## GLS (Glutaminase) in Drosophila melanogaster

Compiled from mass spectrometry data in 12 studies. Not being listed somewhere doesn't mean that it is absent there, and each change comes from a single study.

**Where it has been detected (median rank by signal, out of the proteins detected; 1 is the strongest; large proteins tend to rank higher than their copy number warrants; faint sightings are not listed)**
head — no. 1100 of 5100 (2 studies, 530 to 1700)
testis — no. 1300 of 5700 (1 study)
midgut — no. 730 of 1400 (2 studies, 480 to 970)
larva — no. 2100 of 5100 (2 studies, 1900 to 2400)
prepupa — no. 2600 of 6900 (1 study)

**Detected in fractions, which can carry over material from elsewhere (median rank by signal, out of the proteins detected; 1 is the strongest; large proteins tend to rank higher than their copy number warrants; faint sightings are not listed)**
Kc167 cells, nucleus — no. 320 of 3600 (1 study)
brain, mitochondria — no. 490 of 2000 (1 study)

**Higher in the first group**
POLγ exonuclease-deficient mtDNA mutator vs tamas wild-type control — fat body of third instar Drosophila melanogaster larvae — 5.6x (n=4)
P. entomophila infection (16 h) vs uninfected — dissected guts of adult male Drosophila melanogaster — 2x (n=5)
P. entomophila infection (16 h) vs uninfected — dissected guts of adult female Drosophila melanogaster — 2.1x (n=5)
salm knockdown vs wild type — indirect flight muscles of adult Drosophila melanogaster — 8.5x (n=2)
POLγ exonuclease-deficient mtDNA mutator vs tamas wild-type control — whole third instar Drosophila melanogaster larvae — 2.6x (n=4)
Lsp2 knockdown vs control — Drosophila melanogaster prepupae — 1.9x (n=6)

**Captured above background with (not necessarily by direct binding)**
formaldehyde crosslinked vs non-crosslinked — oligo-dT polyA+ RNA pull-downs from Drosophila S2 cells — 5.3x (n=3)